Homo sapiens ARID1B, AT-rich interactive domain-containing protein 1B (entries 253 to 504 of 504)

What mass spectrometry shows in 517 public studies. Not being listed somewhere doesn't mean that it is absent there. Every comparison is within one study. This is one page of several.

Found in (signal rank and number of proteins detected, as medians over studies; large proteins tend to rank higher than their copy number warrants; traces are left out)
  bone marrow mesenchymal stem cells: #3800 of 7100 (1 study)
  PLB-985 cells: #3500 of 5900 (1 study)
  A549 cells (Homo sapiens with Simian adenovirus Y25 with Severe acute respiratory syndrome coronavirus 2): #3600 of 6400 (1 study)
  midbrain organoids: #3600 of 6300 (1 study)
  KM12SM cells: #3700 of 6700 (1 study)
  skin: #3300 of 5200 (1 study)
  MCF10A cells: #3700 of 6800 (4 studies, 2100 to 5000)
  SW1463 cells: #4200 of 8600 (1 study)
  MEG-01 cells: #3900 of 7300 (2 studies, 3800 to 3900)
  gastric cancer cell lines: #3900 of 7500 (1 study)
  KM12 cells: #3700 of 6700 (1 study)
  osteosarcoma cells: #3800 of 7100 (1 study)
  iPSC-derived microglia: #3700 of 6700 (2 studies, 3000 to 4500)
  H460 cells: #3700 of 6500 (1 study)
  SKOV3-IP1 cells: #3600 of 6300 (1 study)
  lung: #4500 of 9800 (2 studies, 4000 to 5100)
  ovarian tumor: #3900 of 7300 (3 studies, 3500 to 4500)
  LNCaP cells: #4300 of 8800 (1 study)
  cardiac organoids: #3800 of 6600 (1 study)
  skin fibroblasts: #3700 of 6500 (2 studies, 2200 to 5200)
  patient-derived tumoroids: #3800 of 6600 (1 study)
  CD8+ CAR-T cells: #3700 of 6400 (1 study)
  skeletal muscle: #3300 of 5100 (1 study)
  T47D cells: #3700 of 6400 (2 studies, 3400 to 4000)
  iPSC-derived myoblasts: #3500 of 5700 (1 study)
  SK-N-SH cells (Homo sapiens with Severe acute respiratory syndrome coronavirus 2): #3200 of 4600 (1 study)
  BJ-5ta cells: #3800 of 6400 (1 study)
  pluripotent stem cells: #3600 of 5600 (1 study)
  prostate cancer cells: #4700 of 9600 (1 study)
  MV4-11 cells: #4000 of 7000 (4 studies, 3300 to 4500)
  lung adenocarcinoma cells: #4000 of 7100 (2 studies, 2300 to 5800)
  SW480 cells: #4300 of 7900 (5 studies, 4000 to 5900)
  BT-474 cells: #3800 of 6100 (3 studies, 3600 to 4100)
  K562 cells: #4100 of 7100 (15 studies, middle half 3100 to 4500)
  LM2 cells: #4100 of 7400 (1 study)
  SK-BR-3 cells: #3600 of 5700 (2 studies, 3600 to 3700)
  glioblastoma cells: #4100 of 7200 (1 study)
  colon cancer cells: #3800 of 6100 (1 study)
  blastocyst: #3700 of 5800 (1 study)
  dermal microvascular endothelial cells: #4000 of 6700 (2 studies, 3800 to 4200)
  A673 cells: #3700 of 5900 (2 studies, 3300 to 4200)
  glioma stem cells: #4500 of 8500 (2 studies, 4400 to 4500)
  exocrine pancreas: #4000 of 6700 (1 study)
  A549 cells (Homo sapiens with Human adenovirus C serotype 5): #3700 of 5600 (1 study)
  OVCAR-3 cells: #4600 of 8700 (2 studies, 4400 to 4800)
  ML-2 cells: #3800 of 5800 (1 study)
  LM3 cells: #3600 of 5300 (1 study)
  synovial fibroblasts: #3800 of 6000 (1 study)
  hTERT RPE-1 cells: #4400 of 7800 (2 studies, 3500 to 5300)
  LPS141 cells: #4100 of 6600 (1 study)
  Calu-3 cells (Homo sapiens with Severe acute respiratory syndrome coronavirus 2): #4300 of 7400 (2 studies, 4000 to 4600)
  prostate cancer organoids: #4200 of 7100 (1 study)
  liver metastasis: #4200 of 7000 (1 study)
  Caco-2 cells (Homo sapiens with Severe acute respiratory syndrome coronavirus 2): #4300 of 7400 (1 study)
  white matter: #4200 of 6900 (1 study)
  T-REx-293 cells: #4800 of 8900 (1 study)
  synovial membrane: #4200 of 7000 (1 study)
  HMy2.C1R cells: #4500 of 7700 (1 study)
  mammary xenograft tumor (Homo sapiens with Mus musculus): #4600 of 8100 (1 study)
  lung tumor: #4200 of 6800 (2 studies, 4100 to 4300)
  dermal fibroblasts: #4100 of 6400 (3 studies, 3600 to 5000)
  Huh7 cells (Homo sapiens with SARS coronavirus): #4100 of 6500 (1 study)
  Huh7 cells: #4500 of 7600 (7 studies, 3300 to 5500)
  iPSC-derived endothelial cells: #4200 of 6700 (1 study)
  SNU-387 cells: #4100 of 6300 (2 studies, 3000 to 5200)
  293T cells: #4500 of 7600 (1 study)
  prefrontal cortex: #4800 of 8500 (1 study)
  Huh7 cells (Homo sapiens with Severe acute respiratory syndrome coronavirus 2): #4500 of 7600 (1 study)
  osteoblasts: #4400 of 7100 (1 study)
  GP2d cells: #4100 of 6200 (1 study)
  293T cells (Homo sapiens with Severe acute respiratory syndrome coronavirus 2): #4500 of 7600 (1 study)
  proximal tubular epithelial cells: #4200 of 6400 (1 study)
  Calu-3 cells: #4500 of 7400 (1 study)
  H1299 cells: #4500 of 7500 (2 studies)
  LS1034 cells: #4600 of 7900 (1 study)
  H441 cells: #4500 of 7600 (1 study)
  MDA-MB-231 cells: #4400 of 7000 (7 studies, 2300 to 6300)
  AsPC-1 cells: #4300 of 6700 (1 study)
  SK-MEL-2 cells: #4300 of 6600 (1 study)
  MelJuSo cells: #4300 of 6700 (1 study)
  iPSC-derived astrocytes (Homo sapiens with JC polyomavirus): #4600 of 7600 (1 study)
  MFM223 and MDA-MB-231 cells: #4500 of 6900 (1 study)
  Caco-2 cells: #4500 of 7100 (2 studies, 4400 to 4700)
  DLD-1 cells: #5200 of 9300 (2 studies, 5100 to 5300)
  trophectoderm-like cells: #5000 of 8600 (1 study)
  GSC456 glioblastoma stem cells: #4500 of 7000 (1 study)
  PANC-1 cells: #4800 of 7800 (3 studies, 2700 to 5000)
  pericytes (Homo sapiens with Severe acute respiratory syndrome coronavirus 2): #4400 of 6500 (1 study)
  A-498 cells: #4800 of 7400 (1 study)
  pericytes (Homo sapiens with Human immunodeficiency virus 1 with Severe acute respiratory syndrome coronavirus 2): #4500 of 6500 (1 study)
  skin organoid epidermis: #4700 of 7100 (1 study)
  colon organoids: #4800 of 7500 (1 study)
  organotypic epidermis: #4600 of 6700 (1 study)
  colorectal tumor: #5600 of 10000 (1 study)
  thoracic aorta: #4700 of 6800 (1 study)
  BLM cells: #5000 of 7700 (1 study)
  NCI-H2030 cells: #5100 of 7900 (1 study)
  OV81.2 cells: #4900 of 7200 (1 study)
  HMC3 cells: #5200 of 8100 (2 studies)
  endothelial colony forming cells: #5400 of 8300 (1 study)
  NCI-H1975 cells: #5300 of 7900 (1 study)
  MIA PaCa-2 cells: #5800 of 8600 (1 study)

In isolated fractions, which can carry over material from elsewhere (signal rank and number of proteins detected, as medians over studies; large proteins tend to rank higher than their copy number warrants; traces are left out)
  iPSC-derived motor neurons, synaptosomes: #120 of 3300 (1 study)
  angular gyrus, sarkosyl-insoluble fraction: #650 of 4000 (1 study)
  Huh7 cells, nucleus: #710 of 4200 (1 study)
  HEK293 cells, chromatin: #750 of 4500 (1 study)
  fibroblasts, nucleus (Homo sapiens with Murine respirovirus): #1100 of 6600 (1 study)
  fibroblasts, nucleus: #1200 of 6600 (1 study)
  RPE1 cells, chromatin: #1300 of 4600 (1 study)

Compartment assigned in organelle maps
  nucleus: NCI-H1568 cells, NCI-H1975 cells, NCI-H2009 cells, NCI-H727 cells, U2OS cells, HEK293 cells, SGBS preadipocytes
  nucleosol: HCC827 cells, MCF7 cells, NCI-H322 cells

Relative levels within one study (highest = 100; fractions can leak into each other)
  bone cancer cell lines 100, urinary tract cancer cells 84, esophagus cancer cell lines 79, upper aerodigestive tract cancer cell lines 79, down to pleura cancer cell lines 38
  HCC1419 cells 100, T47D cells 80, BT-20 cells 76, HCC1143 cells 75, down to MDA-MB-157 cells 48
  embryoid bodies 100, induced pluripotent stem cells 71, foreskin fibroblasts 50
  RS4;11 cells 100, ME-1 cells 82, EOL-1 cells 63, SET-2 cells 60, down to HL-60 cells 24
  RPMI-7951 cells 100, G-361 cells 70, A375 cells 68, SK-MEL-1 cells 58, down to SH-4 cells 21
  REH cells 100, Kasumi-10 cells 98, SUP-B15 cells 87, MOLT-13 cells 83, down to Jurkat cells 42
  induced pluripotent stem cells 100, HUVEC 27, iPSC-derived endothelial cells 25
  SNU-182 cells 100, HepG2 cells 71, PLC/PRF/5 cells 54, Huh7 cells 47, down to HuH-6 cells 24
  HPAC cells 100, PANC-1 cells 70, SW1990 cells 55, AsPC-1 cells 26, down to MIA PaCa-2 cells 1
  SNU-182 cells 100, HepG2 cells 71, PLC/PRF/5 cells 54, Huh7 cells 47, down to Huh-6 cells 24
  GIN8 cells 100, GIN31 cells 72, GIN28 cells 56, astrocytes 43
  fractions of neural stem cells: nucleus 100, whole 14, cytosol 3

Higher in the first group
  HIV-1 and SARS-CoV-2 co-infection vs mock, in primary human brain astrocytes cultured from healthy cortical tissue: 1.3x (n=3)
  embryoid bodies vs iPSCs, in embryoid bodies differentiated from human hi12 iPSCs vs human hi12 induced pluripotent stem cells: 1.4x (n=3)
  chronic heat stress 39 °C for 1 day vs 37 °C, wild type, in human HEK293T cells: 1.6x (n=3)
  cPDS vs untreated, in human HEK293T cells: 1.6x (n=5)
  HNF4A DNA-binding domain deletion vs wild type, at day 9, in hepatic progenitor cells (day 9 of differentiation) derived from human embryonic stem cells: 2.8x (n=4)
  Ngn2-induced neurons (18 days) vs hiPSCs, in human hiPSC-derived Ngn2-induced neurons vs human hiPSCs: 1.6x (n=2)
  day 12 vs day 0 of neuronal differentiation, in H9 human embryonic stem cells differentiating into induced neurons by NGN2 induction: 1.3x (n=2)
  day 7 of neuronal induction vs undifferentiated iPSCs, in human iPSC-derived cells carrying doxycycline-inducible NGN2, cultured feeder-free: 1.6x (n=3)
  day 5 vs day 0 of doxycycline-induced NGN3 differentiation, in human NGN3-inducible iPSC-derived neurons (NGN3m line) differentiated in culture: 2.5x (n=3)
  day 5 vs day 3 of doxycycline-induced NGN3 differentiation, in human NGN3-inducible iPSC-derived neurons (NGN3m line) differentiated in culture: 1.7x (n=3)
  day 15 of differentiation vs day 0, wild type, in human LUHMES cells differentiated towards neurons in culture: 2.5x (n=3)
  large cell neuroendocrine carcinoma vs adenocarcinoma, in early-stage non-small cell lung cancer tumours: 1.4x (n=10)

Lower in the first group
  PeS-9 (4 µM, 48 h) vs DMSO vehicle, in human 22Rv1 prostate cancer cells: 1.9x (n=3)
  BRAF-inhibitor-resistant A375R vs parental A375, both DMSO-treated, in BRAF-inhibitor-resistant human A375R melanoma cells selected with PLX4032 vs human A375 melanoma cells: 1.5x (n=4)
  EBV infection (2 days) vs uninfected, in primary B cells isolated from human peripheral blood and cultured: 1.3x (n=3)
  EBV infection (4 days) vs uninfected, in primary B cells isolated from human peripheral blood and cultured: 1.5x (n=3)
  EBV infection (7 days) vs uninfected, in primary B cells isolated from human peripheral blood and cultured: 1.5x (n=3)
  EBV infection (14 days) vs uninfected, in primary B cells isolated from human peripheral blood and cultured: 1.7x (n=3)
  EBV infection (28 days) vs uninfected, in primary B cells isolated from human peripheral blood and cultured: 1.7x (n=3)
  STBD1 siRNA knockdown vs control siRNA, in human clear cell renal cell carcinoma (ccRCC) cell line cells: 1.9x (n=3)
  cortical organoids (IDMA medium) vs undifferentiated iPSCs, in 10-week cortical organoids differentiated from human induced pluripotent stem cells vs human induced pluripotent stem cells (UCLiOO017-A-1 line): 2x (n=3)
  cortical organoids (BrainPhys medium) vs undifferentiated iPSCs, in 10-week cortical organoids differentiated from human induced pluripotent stem cells vs human induced pluripotent stem cells (UCLiOO017-A-1 line): 13x (n=3)
  orthochromatic stage vs polychromatophilic stage, in FACS-sorted erythroid cells from in vitro differentiation of human CD34+ hematopoietic stem and progenitor cells: 1.6x (n=4)
  5 µM FRB44 vs untreated, in patient-derived GNS166 glioma stem cells cultured as adherent neural stem cell cultures: 1.8x (n=4)
  5 µM FRB56 vs untreated, in patient-derived GNS166 glioma stem cells cultured as adherent neural stem cell cultures: 1.8x (n=4)
  BRG1 knockout after 8 months vs early time point, in human HCT116 colorectal cancer cells: 1.4x (n=2)
  MG132 vs DMSO in complete medium, in human HEK293T cells: 1.8x (n=4)
  MLN4924 vs DMSO in complete medium, in human HEK293T cells: 1.6x (n=4)
  MG132 vs DMSO in cysteine-free medium, in human HEK293T cells: 1.8x (n=4)
  14 days on 2D polystyrene vs day 0, in CD34-positive hematopoietic stem cells from mobilized peripheral blood of healthy donors, expanded in vitro: 2.3x (n=4)
  14 days on 3D PDMS scaffolds vs day 0, in CD34-positive hematopoietic stem cells from mobilized peripheral blood of healthy donors, expanded in vitro: 2.6x (n=4)
  dengue virus 2 infection vs mock, in empty-vector control cells, in human Huh7.5 hepatoma cells transduced with lentivirus: 1.9x (n=5)
  induced hepatocytes vs iPSCs, both control, in induced hepatocytes differentiated from human iPSCs in culture vs human induced pluripotent stem cells: 1.6x (n=5)
  day 60 vs day 5 of maturation, wild type, in human iPSC-derived cardiomyocytes: 13x (n=3)
  day 60 vs day 5 of maturation, cTnC D65A mutant, in human iPSC-derived cardiomyocytes: 5.4x (n=3)
  iPSC-derived endothelial cells (day 21) vs undifferentiated iPSCs, in human iPSC-derived endothelial cells vs human induced pluripotent stem cells: 3.8x (n=3)
  day 4 of differentiation vs day 0 iPSCs, in human Ff-I01 iPSCs differentiated into hepatocyte-like cells in 2D culture: 1.9x (n=2)
  day 13 of differentiation vs day 0 iPSCs, in human Ff-I01 iPSCs differentiated into hepatocyte-like cells in 2D culture: 1.6x (n=3)
  day 17 of differentiation vs day 0 iPSCs, in human Ff-I01 iPSCs differentiated into hepatocyte-like cells in 2D culture: 2.4x (n=2)
  day 21 of differentiation vs day 0 iPSCs, in human Ff-I01 iPSCs differentiated into hepatocyte-like cells in 2D culture: 2.9x (n=3)
  chronic BRAF-inhibitor resistant vs parental, both DMSO-treated, in human K029A melanoma cells: 1.4x (n=3)
  heat shock (0 h recovery) vs mock shock, in NP-40-soluble proteins of human K562 cells: 1.5x (n=3)
  heat shock (1 h recovery) vs mock shock, in NP-40-soluble proteins of human K562 cells: 1.4x (n=3)
  differentiation day 4 (96 h) vs proliferating myoblasts (day -1), in immortalized human KM155C25 skeletal muscle satellite cells: 1.3x (n=3)
  LNCaP prostate cancer cells vs benign RWPE-1 cells, both in MEM, in human LNCaP prostate cancer cells vs human RWPE-1 benign prostate epithelial cells: 2x (n=3)
  classical Hodgkin lymphoma cells vs small lymphocytic lymphoma cells, in laser-microdissected cells from FFPE lymph node tissue of a patient with composite lymphoma: 2.1x (n=4, technical repeats)
  palbociclib (7 days) vs DMSO, in serum-containing medium, in human MDA-MB-231 breast cancer cells: 1.4x (n=2)
  palbociclib (7 days) vs DMSO, serum-free medium for the last 24 h, in human MDA-MB-231 breast cancer cells: 1.4x (n=3)
  PC3 prostate cancer cells vs benign RWPE-1 cells, both in MEM, in human PC3 prostate cancer cells vs human RWPE-1 benign prostate epithelial cells: 1.8x (n=3)
  48 h after enzymatic dissociation vs undissociated monolayer, in human induced pluripotent stem cell-derived retinal pigment epithelium monolayers: 1.3x (n=3)
  palbociclib 6 days vs 2 days, in human RPE1 cells arrested in G1 with palbociclib: 1.6x (n=3)
  palbociclib alone (enlarged) vs palbociclib plus Torin1 for 6 days, in human RPE1 cells arrested in G1 with palbociclib: 1.4x (n=3)
  aging vs control, in human WI-38 fibroblast cells: 2.1x

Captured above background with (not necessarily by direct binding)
  N-terminal miniTurbo-SOX10 pull-down vs NLS-miniTurbo control, in streptavidin pull-downs of biotinylated proteins from human A375 melanoma cells expressing miniTurbo-tagged SOX10 vs streptavidin pull-downs of biotinylated proteins from human A375 melanoma cells expressing nuclear-localized miniTurbo: quantified only in mT-SOX10 (n=3)
  BRD9-TurboID vs mCherry-TurboID control, in streptavidin pull-downs of biotinylated proteins from human A549 cells expressing BRD9-TurboID vs streptavidin pull-downs of biotinylated proteins from human A549 cells expressing mCherry-TurboID: 12x (n=3)
  PU.1-BirA vs NLS-BirA, in BirA fusion streptavidin pull-downs from human CTV-1 cells: 28x (n=3)
  PU.1 ΔQ-BirA vs NLS-BirA, in BirA fusion streptavidin pull-downs from human CTV-1 cells: 11x (n=3)
  BirA*-GR pull-down vs BirA* alone, both with dexamethasone, in BioID streptavidin pull-downs of BirA*-GR from human Flp-In T-REx 293 cells vs streptavidin pull-downs of BirA* control from human Flp-In T-REx 293 cells: 200x (n=2)
  BirA*-GR pull-down vs BirA* alone, both vehicle-treated, in BioID streptavidin pull-downs of BirA*-GR from human Flp-In T-REx 293 cells vs streptavidin pull-downs of BirA* control from human Flp-In T-REx 293 cells: 28x (n=2)
  UXT BioID vs EGFP BioID, with FBS, in streptavidin pull-downs of BioID-labelled proteins from human Flp-In T-REx 293 cells: quantified only in UXT FBS (n=3)
  BirA*-FTO pull-down vs NLS-BirA*, in streptavidin BioID pull-downs from human HEK293 T-REx Flp-In cells: 2x (n=4)
  BirA*-CAPAM pull-down vs BirA* alone, in streptavidin BioID pull-downs from human HEK293 T-REx Flp-In cells: 2.3x (n=3)
  BirA*-CAPAM pull-down vs NLS-BirA*, in streptavidin BioID pull-downs from human HEK293 T-REx Flp-In cells: 4.5x (n=3)
  BirA*-METTL3 (N-terminal) pull-down vs NLS-BirA*, in streptavidin BioID pull-downs from human HEK293 T-REx Flp-In cells: 2.6x (n=4)
  anti-p62 immunoprecipitation vs IgG control, trisomy 13 cells with bafilomycin A1, in immunoprecipitates from human HCT116 colon carcinoma cells: quantified only in 13/3 p62 BafA1 (n=4)
  EYA4-APEX vs cytosolic APEX, in APEX proximity-labelling streptavidin pull-downs from human HEK293 cells expressing mu-opioid receptor: 12x (n=3)
  RAB5C-SAMM50 split-TurboID vs SAMM50 C-terminal half alone, steady state, in streptavidin pull-downs of biotinylated proteins from human HEK293 cells expressing split-TurboID constructs: quantified only in RAB5C-SAMM50 split (n=3)
  BioID-Myc-EYA4 pull-down vs BioID-Myc alone, in streptavidin pull-downs of biotinylated proteins from human HEK293T cells expressing BioID-Myc constructs: 2.9x (n=4)
  APEX2-lamin A fusion vs free APEX2, in streptavidin pull-downs of biotinylated proteins from live human HEK293T cells expressing APEX2 constructs: 3.6x (n=4)
  NS1 T585E-GFP pull-down vs GFP alone, in anti-GFP pull-downs from human Hep3B hepatocellular carcinoma cells: 2.8x (n=4)
  anti-AAK1 IP from wild-type vs AAK1 knockout cells, in anti-AAK1 immunoprecipitates from human hTERT RPE1 cells: quantified only in wild-type IP (n=4)
  FOXA1-BioID vs GFP-BioID, in streptavidin pull-downs of BioID fusions from human LNCaP cells: 56x (n=3)
  anti-BAF155 pull-down vs rabbit IgG control, in co-immunoprecipitations from nuclear fractions of human LNCaP-AR cells: quantified only in BAF155 LNCaP-AR (n=2)
  BirA-YAP pull-down vs BirA empty, in streptavidin BioID pull-downs from human LX-2 hepatic stellate cells: quantified only in BirA-YAP (n=3)
  BirA-TAZ pull-down vs BirA empty, in streptavidin BioID pull-downs from human LX-2 hepatic stellate cells: quantified only in BirA-TAZ (n=3)
  SMARCB1 bait pull-down vs no-bait control, both etoposide-treated, in anti-FLAG pull-downs from human MCF10A cells: quantified only in SMARCB1 (n=3)
  ERα-Flag BAR without doxycycline vs with doxycycline (ERα-Flag silenced), in anti-Flag BAR pull-downs from human MCF7-Tet-Off cells with inducible ERα-Flag: 9.9x (n=3)
  ERα BAR vs no-primary-antibody control, in BAR pull-downs from human MCF7 cells: quantified only in ERα BAR (n=3)
  IRF9-TurboID vs TurboID-GFP, both with IFN-α2 for 20 min, in streptavidin pull-downs of biotinylated proteins from human MRC-5/hTERT lung fibroblasts expressing TurboID fusions: quantified only in IRF9 20 min (n=3)
  C/EBPα p42-BirA vs BirA alone, in neutravidin pull-downs of biotinylated proteins from human NB4 cells expressing BirA ligase: 57x (n=8)
  C/EBPα p30-BirA vs BirA alone, in neutravidin pull-downs of biotinylated proteins from human NB4 cells expressing BirA ligase: 19x (n=4)
  anti-BAF155 pull-down vs rabbit IgG control, in co-immunoprecipitations from nuclear fractions of human NCI-H660 cells: quantified only in BAF155 H660 (n=3)
  FOXA1-BioID vs GFP-BioID, in streptavidin pull-downs of BioID fusions from human NCI-H660 cells: quantified only in FOXA1 bait (n=3)
  FOXA2-BioID vs GFP-BioID, in streptavidin pull-downs of BioID fusions from human NCI-H660 cells: quantified only in FOXA2 bait (n=3)
  UVC-irradiated EdU-labelled vs non-irradiated EdU-labelled, in anti-EdU/streptavidin pull-downs of repaired chromatin from hTert-immortalised human skin fibroblasts: 4.4x (n=3)
  UVC-irradiated EdU-labelled vs UVC-irradiated unlabelled, in anti-EdU/streptavidin pull-downs of repaired chromatin from hTert-immortalised human skin fibroblasts: 3x (n=3)
  FOSL1 pull-down vs control IgG, in anti-FOSL1 immunoprecipitates from in vitro differentiated human Th17 cells derived from umbilical cord blood naive CD4+ T cells: quantified only in FOSL1 IP (n=3)
  myc-BirA*-TLE1 proximity labelling vs myc-BirA* alone, in streptavidin pull-downs from human U2OS cells expressing myc-BirA* constructs: 130x (n=2)
  myc-BirA*-TLE3 proximity labelling vs myc-BirA* alone, in streptavidin pull-downs from human U2OS cells expressing myc-BirA* constructs: 56x (n=2)
  AR pull-down vs normal rabbit serum control pull-down, both with DHT for 2 h, in RIME chromatin pull-downs from human VCaP cells: quantified only in AR DMSO DHT (n=3)
  ZNF436-TurboID pull-down vs GFP control pull-down, both with biotin, in streptavidin pull-downs from human embryonic stem cell-derived ventricular cardiomyocytes: 7x (n=2)

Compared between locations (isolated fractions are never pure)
  nucleus vs cytosol, resting cells, in Homo sapiens CD4+ T cells: 3x higher (n=3)
  fibroblasts vs iPSCs, in Homo sapiens: 1.4x lower (n=3)
  foreskin fibroblasts vs H9 embryonic stem cells, in Homo sapiens: 1.4x lower (n=3)
  foreskin fibroblasts vs HS980 embryonic stem cells, in Homo sapiens: 1.5x lower (n=3)
  nuclear fraction vs cytoplasmic fraction, in Homo sapiens HEK293F cells: quantified only in nucleus input (n=4)
  HepG2 cells vs PH5CH hepatocytes, in Homo sapiens: 2x higher (n=3)
  HT-29 cells vs iPSCs, in Homo sapiens: 1.5x lower (n=3)
  HUVECs vs iPSCs, in Homo sapiens: 3.7x lower (n=3)
  neurites vs somata, wild-type ZNF804A, in Homo sapiens iPSC-derived cortical neurons: 2x lower (n=5)
  nucleus vs whole cell input, in human neural stem cells: 6.1x higher (n=4)
  nucleus vs cytosol, in human neural stem cells: 24x higher (n=4)
  hSYN1::dTomato+ neurons vs SOX2::EGFP+ progenitors at day 40, in Homo sapiens: 1.4x higher (n=3)
  RKO cells vs iPSCs, in Homo sapiens: 1.5x lower (n=3)

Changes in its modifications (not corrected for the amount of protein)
  K1126 acetylation (Q8NFD5): KANSL2 knockout vs wild type, in human JJN3 multiple myeloma cells: 1.4x higher (n=4)
  K1641 acetylation (Q8NFD5): KANSL2 knockout vs wild type, in human JJN3 multiple myeloma cells: 1.5x higher (n=4)
  K1649 acetylation (Q8NFD5): KANSL2 knockout vs wild type, in human JJN3 multiple myeloma cells: 1.4x higher (n=4)
  K1853 acetylation (Q8NFD5): HDAC3 knockout with catalytically inactive HDAC3 vs wild type, in human HAP1 cells: 1.9x higher (n=3)
  K1981 acetylation (Q8NFD5): HDAC3 knockout with catalytically inactive HDAC3 vs wild type, in human HAP1 cells: 1.4x higher (n=3)
  K1987 acetylation (Q8NFD5): HDAC3 knockout with catalytically inactive HDAC3 vs wild type, in human HAP1 cells: 1.5x higher (n=3)
  S1625 phosphorylation (Q8NFD5): CT45 siRNA vs control siRNA, untreated, in human 59M ovarian cancer cells: 1.8x lower (n=4)
  S1625 phosphorylation (Q8NFD5): vvDD-IL2 vaccinia virus infection vs mock, in human PANC-1 pancreatic carcinoma cells: 1.5x lower (n=4)
  S1625 phosphorylation (Q8NFD5): DYRK1A(WT)-SFB overexpression vs parental, in human RPE-1 retinal pigment epithelial cells: 3.9x higher (n=4)
  S1625 phosphorylation (Q8NFD5): kinase-dead DYRK1A(K188R)-SFB vs wild-type DYRK1A-SFB overexpression, in human RPE-1 retinal pigment epithelial cells: 4.3x lower (n=4)
  S1642 phosphorylation (Q8NFD5): 10% serum (10 min) vs untreated, in human ML-1 cells: 1.8x higher (n=4)
  S1831 phosphorylation (Q8NFD5): 4 days vs 0 min of differentiation, in human pluripotent stem cells differentiating into cerebral organoids: 1.4x higher (n=4)
  S1952 phosphorylation (Q8NFD5): 10% serum (10 min) vs untreated, in human cardiac myocytes (HCM) in culture: 25x higher (n=4)
  S1952 phosphorylation (Q8NFD5): 10% serum (10 min) vs untreated, in human HaCaT cells: 16x higher (n=4)
  S1952 phosphorylation (Q8NFD5): 10% serum (10 min) vs untreated, in human ML-1 cells: 48x higher (n=4)
  S508 phosphorylation (Q8NFD5): 10% serum (10 min) vs untreated, in human cardiac myocytes (HCM) in culture: 3.1x higher (n=4)
  S508 phosphorylation (Q8NFD5): 10% serum (10 min) vs untreated, in human HaCaT cells: 42x higher (n=4)
  S508 phosphorylation (Q8NFD5): 10% serum (10 min) vs untreated, in human ML-1 cells: 3.5x higher (n=4)
  S585 phosphorylation (Q8NFD5): SCF (8 min) vs untreated, in human skin-derived mast cells cultured from skin: quantified only in SCF 8 min (n=3)
  S585 phosphorylation (Q8NFD5): SCF (8 min) vs untreated, in human skin-derived mast cells cultured from foreskin tissue: quantified only in SCF 8 min (n=3)
  S599 phosphorylation (Q8NFD5): LB-100 (4 µM, 12 h) vs untreated, in human SW-480 colorectal adenocarcinoma cells: 2.5x higher (n=4)
  S854 phosphorylation (Q8NFD5): additional 10% serum (10 min) vs untreated, in human SU-DHL-4 cells: 160x lower (n=4)
  T1107 phosphorylation (Q8NFD5): 30 min anti-IgM stimulation vs unstimulated, both with DMSO solvent, in human BL-2 Burkitt lymphoma cells: 2.4x lower (n=2)
  T1325 phosphorylation (Q8NFD5): 10% serum (10 min) vs untreated, in human cardiac myocytes (HCM) in culture: 2.7x lower (n=4)
  T1325 phosphorylation (Q8NFD5): 10% serum (10 min) vs untreated, in human DLD-1 cells: 4.6x lower (n=4)